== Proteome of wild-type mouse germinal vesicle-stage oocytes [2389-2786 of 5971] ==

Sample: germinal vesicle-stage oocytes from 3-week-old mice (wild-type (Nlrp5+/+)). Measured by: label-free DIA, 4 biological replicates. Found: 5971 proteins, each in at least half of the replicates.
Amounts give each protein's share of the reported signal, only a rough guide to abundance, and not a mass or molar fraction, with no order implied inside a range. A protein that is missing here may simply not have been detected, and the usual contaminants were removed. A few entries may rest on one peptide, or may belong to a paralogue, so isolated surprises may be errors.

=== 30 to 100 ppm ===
symbol	accession	protein
Aars2	Q14CH7	Alanine--tRNA ligase, mitochondrial
Abcb9	Q9JJ59	ABC-type oligopeptide transporter ABCB9
Abl2	Q4JIM5	Tyrosine-protein kinase ABL2
Ablim1	Q8K4G5	Actin-binding LIM protein 1
Acaa1b	Q8VCH0	3-ketoacyl-CoA thiolase B, peroxisomal
Acaca	Q5SWU9	Acetyl-CoA carboxylase 1
Acd	Q5EE38	Adrenocortical dysplasia protein
Acss2	Q9QXG4	Acetyl-coenzyme A synthetase, cytoplasmic
Adck2	Q6NSR3	Uncharacterized aarF domain-containing protein kinase 2
Add1	Q9QYC0	Alpha-adducin
Add3	Q9QYB5	Gamma-adducin
Adprs	Q8CG72	ADP-ribosylhydrolase ARH3
Agap3	Q8VHH5	Arf-GAP with GTPase, ANK repeat and PH domain-containing protein 3
Agpat2	Q8K3K7	1-acyl-sn-glycerol-3-phosphate acyltransferase beta
Agr3	Q8R3W7	Anterior gradient protein 3
Akap13	E9Q394	A-kinase anchor protein 13
Akap8	Q9DBR0	A-kinase anchor protein 8
Alkbh5	Q3TSG4	RNA demethylase ALKBH5
Amfr	Q9R049	E3 ubiquitin-protein ligase AMFR
Ammecr1	Q9JHT5	Nuclear protein AMMECR1
Ampd3	O08739	AMP deaminase 3
Ankrd44	B2RXR6	Serine/threonine-protein phosphatase 6 regulatory ankyrin repeat subunit B
Appl1	Q8K3H0	DCC-interacting protein 13-alpha
Aqr	Q8CFQ3	RNA helicase aquarius
Arf4	P61750	ADP-ribosylation factor 4
Arfgap2	Q99K28	ADP-ribosylation factor GTPase-activating protein 2
Arhgap28	Q8BN58	Rho GTPase-activating protein 28
Arl5b	Q9D4P0	ADP-ribosylation factor-like protein 5B
Armt1	A6H630	Damage-control phosphatase ARMT1
Arpc1a	Q9R0Q6	Actin-related protein 2/3 complex subunit 1A
Atf6b	O35451	Cyclic AMP-dependent transcription factor ATF-6 beta
Atg9a	Q68FE2	Autophagy-related protein 9A
Atp1b1	P14094	Sodium/potassium-transporting ATPase subunit beta-1
Atp2b4	Q6Q477	Plasma membrane calcium-transporting ATPase 4
Atp2c2	A7L9Z8	Calcium-transporting ATPase type 2C member 2
Atp5mj	P56379	ATP synthase F(0) complex subunit j, mitochondrial
B3galnt1	Q920V1	UDP-GalNAc:beta-1,3-N-acetylgalactosaminyltransferase 1
Bcar1	Q61140	Breast cancer anti-estrogen resistance protein 1
Bcas1	Q80YN3	Breast carcinoma-amplified sequence 1 homolog
Bdh1	Q80XN0	D-beta-hydroxybutyrate dehydrogenase, mitochondrial
Bles03	Q8VD62	UPF0696 protein C11orf68 homolog
Bloc1s4	Q8VED2	Biogenesis of lysosome-related organelles complex 1 subunit 4
Bmp15	Q9Z0L4	Bone morphogenetic protein 15
Bnc1	O35914	Zinc finger protein basonuclin-1
Bola1	Q9D8S9	BolA-like protein 1
Brcc3	P46737	Lys-63-specific deubiquitinase BRCC36
Bub1	O08901	Mitotic checkpoint serine/threonine-protein kinase BUB1
Capn5	O08688	Calpain-5
Caprin1	Q60865	Caprin-1
Casp3	P70677	Caspase-3
Ccdc88c	Q6VGS5	Protein Daple
Cdc42bpb	Q7TT50	Serine/threonine-protein kinase MRCK beta
Cdipt	Q8VDP6	CDP-diacylglycerol--inositol 3-phosphatidyltransferase
Cdr2	P97817	Cerebellar degeneration-related protein 2
Celf2	Q9Z0H4	CUGBP Elav-like family member 2
Cep72	Q9D3R3	Centrosomal protein of 72 kDa
Chd4	Q6PDQ2	Chromodomain-helicase-DNA-binding protein 4
Chek1	O35280	Serine/threonine-protein kinase Chk1
Chmp2a	Q9DB34	Charged multivesicular body protein 2a
Chmp3	Q9CQ10	Charged multivesicular body protein 3
Chmp7	Q8R1T1	Charged multivesicular body protein 7
Chtf18	Q8BIW9	Chromosome transmission fidelity protein 18 homolog
Cldn4	O35054	Claudin-4
Cldnd1	Q9CQX5	Claudin domain-containing protein 1
Clip2	Q9Z0H8	CAP-Gly domain-containing linker protein 2
Cltb	Q6IRU5	Clathrin light chain B
Cmpk2	Q3U5Q7	UMP-CMP kinase 2, mitochondrial
Cmtr1	Q9DBC3	Cap-specific mRNA (nucleoside-2'-O-)-methyltransferase 1
Cnnm4	Q69ZF7	Metal transporter CNNM4
Coa3	Q9D2R6	Cytochrome c oxidase assembly factor 3 homolog, mitochondrial
Cog1	Q9Z160	Conserved oligomeric Golgi complex subunit 1
Cog2	Q921L5	Conserved oligomeric Golgi complex subunit 2
Coil	Q5SU73	Coilin
Commd2	Q8BXC6	COMM domain-containing protein 2
Comtd1	Q8BIG7	Catechol O-methyltransferase domain-containing protein 1
Cops7b	Q8BV13	COP9 signalosome complex subunit 7b
Cpne1	Q8C166	Copine-1
Ctbp1	O88712	C-terminal-binding protein 1
Cyb5a	P56395	Cytochrome b5
Dbi	P31786	Acyl-CoA-binding protein
Dcaf10	A2AKB9	DDB1- and CUL4-associated factor 10
Dcaf6	Q9DC22	DDB1- and CUL4-associated factor 6
Dcp1a	Q91YD3	mRNA-decapping enzyme 1A
Ddah2	Q99LD8	Putative hydrolase DDAH2
Ddx25	Q9QY15	ATP-dependent RNA helicase DDX25
Ddx46	Q569Z5	Probable ATP-dependent RNA helicase DDX46
Dennd11	Q3UHG7	DENN domain-containing protein 11
Deptor	Q570Y9	DEP domain-containing mTOR-interacting protein
Dhx29	Q6PGC1	ATP-dependent RNA helicase DHX29
Dmxl2	Q8BPN8	DmX-like protein 2
Dnaaf5	B9EJR8	Dynein axonemal assembly factor 5
Dnlz	Q9D113	DNL-type zinc finger protein
Dpcd	Q8BPA8	Protein DPCD
Dync1li2	Q6PDL0	Cytoplasmic dynein 1 light intermediate chain 2
Dync2h1	Q45VK7	Cytoplasmic dynein 2 heavy chain 1
Dynlt1	P51807	Dynein light chain Tctex-type 1
Eci2	Q9WUR2	Enoyl-CoA delta isomerase 2
Edrf1	Q6GQV7	Erythroid differentiation-related factor 1
Eif2b1	Q99LC8	Translation initiation factor eIF2B subunit alpha
Eif2d	Q61211	Eukaryotic translation initiation factor 2D
Eif4a2	P10630	Eukaryotic initiation factor 4A-II
Elapor2	Q3UZV7	Endosome/lysosome-associated apoptosis and autophagy regulator family member 2
Emc1	Q8C7X2	ER membrane protein complex subunit 1
Emc6	Q9CQW0	ER membrane protein complex subunit 6
Emc8	O70378	ER membrane protein complex subunit 8
Eml2	Q7TNG5	Echinoderm microtubule-associated protein-like 2
Enoph1	Q8BGB7	Enolase-phosphatase E1
Enpep	P16406	Glutamyl aminopeptidase
Epb41l5	Q8BGS1	Band 4.1-like protein 5
Ercc6l	Q8BHK9	DNA excision repair protein ERCC-6-like
Erich5	Q8K0S2	Glutamate-rich protein 5
Ermp1	Q3UVK0	Endoplasmic reticulum metallopeptidase 1
Esyt2	Q3TZZ7	Extended synaptotagmin-2
Exoc3	Q6KAR6	Exocyst complex component 3
Exosc6	Q8BTW3	Exosome complex component MTR3
Exosc9	Q9JHI7	Exosome complex component RRP45
Faf2	Q3TDN2	FAS-associated factor 2
Fam221a	Q8C790	Protein FAM221A
Fam3a	Q9D8T0	Protein FAM3A
Fam83g	Q5SWY7	Protein FAM83G
Fam91a1	Q3UVG3	Protein FAM91A1
Farp1	F8VPU2	FERM, ARHGEF and pleckstrin domain-containing protein 1
Fau	P62862	Ubiquitin-like FUBI-ribosomal protein eS30 fusion protein
Fbn1	Q61554	Fibrillin-1
Fbxo3	Q9DC63	F-box only protein 3
Fbxo40	P62932	F-box only protein 40
Fdps	Q920E5	Farnesyl pyrophosphate synthase
Fhl1	P97447	Four and a half LIM domains protein 1
Flad1	Q8R123	FAD synthase
Fntb	Q8K2I1	Protein farnesyltransferase subunit beta
Frg1	P97376	Protein FRG1
Ftl1	P29391	Ferritin light chain 1
Fuca1	Q99LJ1	Tissue alpha-L-fucosidase
Gatd1	Q8BFQ8	Glutamine amidotransferase-like class 1 domain-containing protein 1
Gclc	P97494	Glutamate--cysteine ligase catalytic subunit
Gdap2	Q9DBL2	Ganglioside-induced differentiation-associated protein 2
Gdpd2	Q9ESM6	Glycerophosphoinositol inositolphosphodiesterase GDPD2
Gfm2	Q8R2Q4	Ribosome-releasing factor 2, mitochondrial
Glrx5	Q80Y14	Glutaredoxin-related protein 5, mitochondrial
Gmppa	Q922H4	Mannose-1-phosphate guanylyltransferase regulatory subunit alpha
Gnl1	P36916	Guanine nucleotide-binding protein-like 1
Golga5	Q9QYE6	Golgin subfamily A member 5
Golt1b	Q9CR60	Vesicle transport protein GOT1B
Gripap1	Q8VD04	GRIP1-associated protein 1
Grsf1	Q8C5Q4	G-rich sequence factor 1
Gtf2a1l	Q8R4I4	TFIIA-alpha and beta-like factor
H2-K1	P01901	H-2 class I histocompatibility antigen, K-B alpha chain
Hacd2	Q9D3B1	Very-long-chain (3R)-3-hydroxyacyl-CoA dehydratase 2
Hal	P35492	Histidine ammonia-lyase
Haus8	Q99L00	HAUS augmin-like complex subunit 8
Hdgf	P51859	Hepatoma-derived growth factor
Hexb	P20060	Beta-hexosaminidase subunit beta
Hint3	Q9CPS6	Adenosine 5'-monophosphoramidase HINT3
Hmces	Q8R1M0	Abasic site processing protein HMCES
Hmgcl	P38060	Hydroxymethylglutaryl-CoA lyase, mitochondrial
Hook3	Q8BUK6	Protein Hook homolog 3
Hscb	Q8K3A0	Iron-sulfur cluster co-chaperone protein HscB
Hsdl1	Q8BTX9	Inactive hydroxysteroid dehydrogenase-like protein 1
Hspa14	Q99M31	Heat shock 70 kDa protein 14
Ifitm3	Q9CQW9	Interferon-induced transmembrane protein 3
Ints1	Q6P4S8	Integrator complex subunit 1
Irf3	P70671	Interferon regulatory factor 3
Isca1	Q9D924	Iron-sulfur cluster assembly 1 homolog, mitochondrial
Jak1	P52332	Tyrosine-protein kinase JAK1
Kif5b	Q61768	Kinesin-1 heavy chain
Klhl13	Q80TF4	Kelch-like protein 13
Lasp1	Q61792	LIM and SH3 domain protein 1
Lims1	Q99JW4	LIM and senescent cell antigen-like-containing domain protein 1
Llgl1	Q80Y17	Lethal(2) giant larvae protein homolog 1
Lrrc57	Q9D1G5	Leucine-rich repeat-containing protein 57
Lsm1	Q8VC85	U6 snRNA-associated Sm-like protein LSm1
M6pr	P24668	Cation-dependent mannose-6-phosphate receptor
Man1a2	P39098	Mannosyl-oligosaccharide 1,2-alpha-mannosidase IB
Man2a1	P27046	Alpha-mannosidase 2
Map3k20	Q9ESL4	Mitogen-activated protein kinase kinase kinase 20
Map4k5	Q8BPM2	Mitogen-activated protein kinase kinase kinase kinase 5
Marcks	P26645	Myristoylated alanine-rich C-kinase substrate
Mcat	Q8R3F5	Malonyl-CoA-acyl carrier protein transacylase, mitochondrial
Mest	Q07646	Mesoderm-specific transcript protein
Metap1	Q8BP48	Methionine aminopeptidase 1
Mfsd1	Q9DC37	Lysosomal dipeptide transporter MFSD1
Mgat5	Q8R4G6	Alpha-1,6-mannosylglycoprotein 6-beta-N-acetylglucosaminyltransferase A
Minpp1	Q9Z2L6	Multiple inositol polyphosphate phosphatase 1
Mkrn2	Q9ERV1	E3 ubiquitin-protein ligase makorin-2
Mocs3	A2BDX3	Adenylyltransferase and sulfurtransferase MOCS3
Mrpl24	Q9CQ06	Large ribosomal subunit protein uL24m
Mrpl44	Q9CY73	Large ribosomal subunit protein mL44
Mrpl58	Q8R035	Large ribosomal subunit protein mL62
Mrps17	Q9CQE3	Small ribosomal subunit protein uS17m
Mrps30	Q9D0G0	Large ribosomal subunit protein mL65
Ms4a1	P19437	B-lymphocyte antigen CD20
Msh2	P43247	DNA mismatch repair protein Msh2
Mtmr4	Q91XS1	Phosphatidylinositol-3,5-bisphosphate 3-phosphatase MTMR4
Mto1	Q923Z3	5-taurinomethyluridine-[tRNA] synthase subunit MTO1, mitochondrial
Mtrex	Q9CZU3	Exosome RNA helicase MTR4
Mybbp1a	Q7TPV4	Myb-binding protein 1A
Mylk	Q6PDN3	Myosin light chain kinase, smooth muscle
Myo9b	Q9QY06	Unconventional myosin-IXb
Naa10	Q9QY36	N-alpha-acetyltransferase 10
Naa25	Q8BWZ3	N-alpha-acetyltransferase 25, NatB auxiliary subunit
Nacc1	Q7TSZ8	Nucleus accumbens-associated protein 1
Naxe	Q8K4Z3	NAD(P)H-hydrate epimerase
Nccrp1	G3X9C2	F-box only protein 50
Ndufaf3	Q9JKL4	NADH dehydrogenase [ubiquinone] 1 alpha subcomplex assembly factor 3
Ndufb3	Q9CQZ6	NADH dehydrogenase [ubiquinone] 1 beta subcomplex subunit 3
Ndufb7	Q9CR61	NADH dehydrogenase [ubiquinone] 1 beta subcomplex subunit 7
Ndufb8	Q9D6J5	NADH dehydrogenase [ubiquinone] 1 beta subcomplex subunit 8, mitochondrial
Ndufb9	Q9CQJ8	NADH dehydrogenase [ubiquinone] 1 beta subcomplex subunit 9
Nelfb	Q8C4Y3	Negative elongation factor B
Nemf	Q8CCP0	Ribosome quality control complex subunit NEMF
Ngef	Q8CHT1	Ephexin-1
Nin	Q61043	Ninein
Nipsnap3b	Q9CQE1	Protein NipSnap homolog 3B
Nlrp4c	Q3TKR3	NACHT, LRR and PYD domains-containing protein 4C
Nmt1	O70310	Glycylpeptide N-tetradecanoyltransferase 1
Npm1	Q61937	Nucleophosmin
Nrbf2	Q8VCQ3	Nuclear receptor-binding factor 2
Nsun4	Q9CZ57	5-cytosine rRNA methyltransferase NSUN4
Ntmt1	Q8R2U4	N-terminal Xaa-Pro-Lys N-methyltransferase 1
Nudcd1	Q6PIP5	NudC domain-containing protein 1
Nudt9	Q8BVU5	ADP-ribose pyrophosphatase, mitochondrial
Nup43	P59235	Nucleoporin Nup43
Nup58	Q8R332	Nucleoporin p58/p45
Nup85	Q8R480	Nuclear pore complex protein Nup85
Nup88	Q8CEC0	Nuclear pore complex protein Nup88
Nup98	Q6PFD9	Nuclear pore complex protein Nup98-Nup96
Ocln	Q61146	Occludin
Oog2	Q7TPX8	Oogenesin-2
Ormdl1	Q921I0	ORM1-like protein 1
Osbpl10	S4R1M9	Oxysterol-binding protein-related protein 10
Ostc	Q78XF5	Oligosaccharyltransferase complex subunit OSTC
P4ha1	Q60715	Prolyl 4-hydroxylase subunit alpha-1
Pacsin3	Q99JB8	Protein kinase C and casein kinase II substrate protein 3
Paf1	Q8K2T8	RNA polymerase II-associated factor 1 homolog
Pafah1b3	Q61205	Platelet-activating factor acetylhydrolase IB subunit alpha1
Paxbp1	P58501	PAX3- and PAX7-binding protein 1
Pcyt1a	P49586	Choline-phosphate cytidylyltransferase A
Pde6d	O55057	Retinal rod rhodopsin-sensitive cGMP 3',5'-cyclic phosphodiesterase subunit delta
Pdxk	Q8K183	Pyridoxal kinase
Pex3	Q9QXY9	Peroxisomal biogenesis factor 3
Pfkm	P47857	ATP-dependent 6-phosphofructokinase, muscle type
Pfkp	Q9WUA3	ATP-dependent 6-phosphofructokinase, platelet type
Pgm3	Q9CYR6	Phosphoacetylglucosamine mutase
Pi4kb	Q8BKC8	Phosphatidylinositol 4-kinase beta
Pigo	Q9JJI6	GPI ethanolamine phosphate transferase 3, catalytic subunit
Pigu	Q8K358	GPI-anchor transamidase component PIGU
Pik3cb	Q8BTI9	Phosphatidylinositol 4,5-bisphosphate 3-kinase catalytic subunit beta isoform
Pin4	Q9CWW6	Peptidyl-prolyl cis-trans isomerase NIMA-interacting 4
Piwil1	Q9JMB7	Piwi-like protein 1
Plxdc2	Q9DC11	Plexin domain-containing protein 2
Plxna1	P70206	Plexin-A1
Pnkp	Q9JLV6	Bifunctional polynucleotide phosphatase/kinase
Pnp	P23492	Purine nucleoside phosphorylase
Pnpt1	Q8K1R3	Polyribonucleotide nucleotidyltransferase 1, mitochondrial
Pof1b	Q8K4L4	Protein POF1B
Pogz	Q8BZH4	Pogo transposable element with ZNF domain
Polr1c	P52432	DNA-directed RNA polymerases I and III subunit RPAC1
Ppa2	Q91VM9	Inorganic pyrophosphatase 2, mitochondrial
Ppat	Q8CIH9	Amidophosphoribosyltransferase
Ppif	Q99KR7	Peptidyl-prolyl cis-trans isomerase F, mitochondrial
Ppm1g	Q61074	Protein phosphatase 1G
Ppp1r12a	Q9DBR7	Protein phosphatase 1 regulatory subunit 12A
Ppwd1	Q8CEC6	Peptidylprolyl isomerase domain and WD repeat-containing protein 1
Prmt3	Q922H1	Protein arginine N-methyltransferase 3
Prpf3	Q922U1	U4/U6 small nuclear ribonucleoprotein Prp3
Prpf31	Q8CCF0	U4/U6 small nuclear ribonucleoprotein Prp31
Pstk	Q8BP74	L-seryl-tRNA(Sec) kinase
Ptbp1	P17225	Polypyrimidine tract-binding protein 1
Ptdss2	Q9Z1X2	Phosphatidylserine synthase 2
Ptgr3	Q8BGC4	Prostaglandin reductase-3
Ptpn1	P35821	Tyrosine-protein phosphatase non-receptor type 1
Ptpn6	P29351	Tyrosine-protein phosphatase non-receptor type 6
Ptpra	P18052	Receptor-type tyrosine-protein phosphatase alpha
Pura	P42669	Transcriptional activator protein Pur-alpha
Pxmp2	P42925	Peroxisomal membrane protein 2
Rab11fip1	Q9D620	Rab11 family-interacting protein 1
Rab24	P35290	Ras-related protein Rab-24
Rab3a	P63011	Ras-related protein Rab-3A
Rad50	P70388	DNA repair protein RAD50
Rad51	Q08297	DNA repair protein RAD51 homolog 1
Ranbp17	Q99NF8	Ran-binding protein 17
Rbm12	Q8R4X3	RNA-binding protein 12
Rbms2	Q8VC70	RNA-binding motif, single-stranded-interacting protein 2
Rcc1	Q8VE37	Regulator of chromosome condensation
Rcn2	Q8BP92	Reticulocalbin-2
Rer1	Q9CQU3	Protein RER1
Retreg2	Q6NS82	Reticulophagy regulator 2
Rfpl4a	Q8VH31	Ret finger protein-like 4A
Rif1	Q6PR54	Telomere-associated protein RIF1
Rmnd5a	Q80YQ8	E3 ubiquitin-protein ligase RMND5A
Rpe	Q8VEE0	Ribulose-phosphate 3-epimerase
Rpl29	P47915	Large ribosomal subunit protein eL29
Rpl37a	P61514	Large ribosomal subunit protein eL43
Rps5	P97461	Small ribosomal subunit protein uS7
Rps6kb2	Q9Z1M4	Ribosomal protein S6 kinase beta-2
Rspo2	Q8BFU0	R-spondin-2
Rtn3	Q9ES97	Reticulon-3
Rtn4ip1	Q924D0	NAD(P)H oxidoreductase RTN4IP1, mitochondrial
Rufy3	Q9D394	Protein RUFY3
Sars2	Q9JJL8	Serine--tRNA ligase, mitochondrial
Scamp4	Q9JKV5	Secretory carrier-associated membrane protein 4
Scyl1	Q9EQC5	N-terminal kinase-like protein
Sdcbp2	Q99JZ0	Syntenin-2
Sdr39u1	Q5M8N4	Epimerase family protein SDR39U1
Sec22a	Q8BH47	Vesicle-trafficking protein SEC22a
Selenof	Q9ERR7	Selenoprotein F
Sephs1	Q8BH69	Selenide, water dikinase 1
Septin2	P42208	Septin-2
Sergef	Q80YD6	Secretion-regulating guanine nucleotide exchange factor
Serpina3k	P07759	Serine protease inhibitor A3K
Serpinb1a	Q9D154	Leukocyte elastase inhibitor A
Sf3a2	Q62203	Splicing factor 3A subunit 2
Sf3b6	P59708	Splicing factor 3B subunit 6
Shtn1	Q8K2Q9	Shootin-1
Sirt2	Q8VDQ8	NAD-dependent protein deacetylase sirtuin-2
Slc25a13	Q9QXX4	Electrogenic aspartate/glutamate antiporter SLC25A13, mitochondrial
Slc7a6os	Q7TPE5	Probable RNA polymerase II nuclear localization protein SLC7A6OS
Slc9a8	Q8R4D1	Sodium/hydrogen exchanger 8
Smarca5	Q91ZW3	SWI/SNF-related matrix-associated actin-dependent regulator of chromatin subfamily A member 5
Smarcal1	Q8BJL0	SWI/SNF-related matrix-associated actin-dependent regulator of chromatin subfamily A-like protein 1
Smarcd2	Q99JR8	SWI/SNF-related matrix-associated actin-dependent regulator of chromatin subfamily D member 2
Snrpb2	Q9CQI7	U2 small nuclear ribonucleoprotein B''
Snrpg	P62309	Small nuclear ribonucleoprotein G
Snu13	Q9D0T1	NHP2-like protein 1
Snx12	O70493	Sorting nexin-12
Specc1l	Q2KN98	Cytospin-A
Spry4	Q9WTP2	Protein sprouty homolog 4
Srp68	Q8BMA6	Signal recognition particle subunit SRP68
Srpra	Q9DBG7	Signal recognition particle receptor subunit alpha
Ssbp1	Q9CYR0	Single-stranded DNA-binding protein, mitochondrial
Stau2	Q8CJ67	Double-stranded RNA-binding protein Staufen homolog 2
Stbd1	Q8C7E7	Starch-binding domain-containing protein 1
Stk38	Q91VJ4	Serine/threonine-protein kinase 38
Sts	P50427	Steryl-sulfatase
Stx8	O88983	Syntaxin-8
Stxbp3	Q60770	Syntaxin-binding protein 3
Styk1	Q6J9G1	Tyrosine-protein kinase STYK1
Suclg2	Q9Z2I8	Succinate--CoA ligase [GDP-forming] subunit beta, mitochondrial
Syap1	Q9D5V6	Synapse-associated protein 1
Syne2	Q6ZWQ0	Nesprin-2
Syvn1	Q9DBY1	E3 ubiquitin-protein ligase synoviolin
Tamm41	Q3TUH1	Phosphatidate cytidylyltransferase, mitochondrial
Tbc1d17	Q8BYH7	TBC1 domain family member 17
Tcerg1	Q8CGF7	Transcription elongation regulator 1
Tcf25	Q8R3L2	Ribosome quality control complex subunit TCF25
Tcn2	O88968	Transcobalamin-2
Tdrd7	Q8K1H1	Tudor domain-containing protein 7
Tex14	Q7M6U3	Inactive serine/threonine-protein kinase TEX14
Thrap3	Q569Z6	Thyroid hormone receptor-associated protein 3
Tinf2	Q9QXG9	TERF1-interacting nuclear factor 2
Tk2	Q9R088	Thymidine kinase 2, mitochondrial
Tkfc	Q8VC30	Triokinase/FMN cyclase
Tlcd1	Q99JT6	TLC domain-containing protein 1
Tle4	Q62441	Transducin-like enhancer protein 4
Tmem59	Q9QY73	Transmembrane protein 59
Tmod2	Q9JKK7	Tropomodulin-2
Tnip1	Q9WUU8	TNFAIP3-interacting protein 1
Tnks1bp1	P58871	182 kDa tankyrase-1-binding protein
Tollip	Q9QZ06	Toll-interacting protein
Top3b	Q9Z321	DNA topoisomerase 3-beta-1
Tpm1	P58771	Tropomyosin alpha-1 chain
Tprg1l	Q9DBS2	Tumor protein p63-regulated gene 1-like protein
Tra2a	Q6PFR5	Transformer-2 protein homolog alpha
Trafd1	Q3UDK1	TRAF-type zinc finger domain-containing protein 1
Tram1	Q91V04	Translocating chain-associated membrane protein 1
Trim32	Q8CH72	E3 ubiquitin-protein ligase TRIM32
Triobp	Q99KW3	TRIO and F-actin-binding protein
Trip12	G5E870	E3 ubiquitin-protein ligase TRIP12
Ttc39c	Q8VE09	Tetratricopeptide repeat protein 39C
U2af1	Q9D883	Splicing factor U2AF 35 kDa subunit
U2surp	Q6NV83	U2 snRNP-associated SURP motif-containing protein
Ube2d2b	Q6ZWY6	Ubiquitin-conjugating enzyme E2 D2B
Ubtf	P25976	Nucleolar transcription factor 1
Usp16	Q99LG0	Ubiquitin carboxyl-terminal hydrolase 16
Usp19	Q3UJD6	Ubiquitin carboxyl-terminal hydrolase 19
Usp48	Q3V0C5	Ubiquitin carboxyl-terminal hydrolase 48
Vamp3	P63024	Vesicle-associated membrane protein 3
Vars2	Q3U2A8	Valine--tRNA ligase, mitochondrial
Vcpip1	Q8CDG3	Deubiquitinating protein VCPIP1
Vps11	Q91W86	Vacuolar protein sorting-associated protein 11 homolog
Vps16	Q920Q4	Vacuolar protein sorting-associated protein 16 homolog
Vps25	Q9CQ80	Vacuolar protein-sorting-associated protein 25
Vps4b	P46467	Vacuolar protein sorting-associated protein 4B
Wdr33	Q8K4P0	pre-mRNA 3' end processing protein WDR33
Wdr76	A6PWY4	WD repeat-containing protein 76
Wdr77	Q99J09	Methylosome protein WDR77
Wrnip1	Q91XU0	ATPase WRNIP1
Wtap	Q9ER69	Pre-mRNA-splicing regulator WTAP
Xpnpep1	Q6P1B1	Xaa-Pro aminopeptidase 1
Xrcc1	Q60596	DNA repair protein XRCC1
Yipf4	Q8C407	Protein YIPF4
Yme1l1	O88967	ATP-dependent zinc metalloprotease YME1L1
Ythdf3	Q8BYK6	YTH domain-containing family protein 3
Zc2hc1a	Q8BJH1	Zinc finger C2HC domain-containing protein 1A
Zc3h15	Q3TIV5	Zinc finger CCCH domain-containing protein 15
Znf638	Q61464	Zinc finger protein 638
Znfx1	Q8R151	NFX1-type zinc finger-containing protein 1
Zpr1	Q62384	Zinc finger protein ZPR1